**Plasmodium falciparum-infected human red blood cells treated with artefenomel (OZ439) for 9 h versus vehicle: metabolite changes**

Ring-stage Plasmodium falciparum 3D7 parasites growing in human red blood cells were exposed to 1 µM OZ439 (artefenomel) or DMSO vehicle for 9 h before metabolite extraction from whole cell pellets and negative-mode HILIC LC-MS. Artefenomel is a synthetic ozonide antimalarial. Its peroxide bond is cleaved inside the parasite to form reactive radicals. The parasite relies on digesting host haemoglobin in its food vacuole for amino acids.

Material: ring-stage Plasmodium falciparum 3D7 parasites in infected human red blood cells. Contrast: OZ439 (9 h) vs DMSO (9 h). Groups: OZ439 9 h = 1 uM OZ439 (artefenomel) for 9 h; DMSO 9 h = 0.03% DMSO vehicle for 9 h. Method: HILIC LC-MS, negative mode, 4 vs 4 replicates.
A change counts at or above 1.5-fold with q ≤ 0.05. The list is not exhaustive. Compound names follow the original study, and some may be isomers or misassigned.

Of 228 compounds compared, none was higher and 1 lower in “OZ439 9 h” than in “DMSO 9 h”.

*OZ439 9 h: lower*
- Aspartylproline | 6.7×, 4/4 agree, q=0.0007

Aspartyl-proline is clearly lower after treatment. This dipeptide likely derives from haemoglobin catabolism, so its drop is in line with peroxides interfering with haemoglobin digestion. It was annotated from accurate mass, so the exact peptide isomer is uncertain.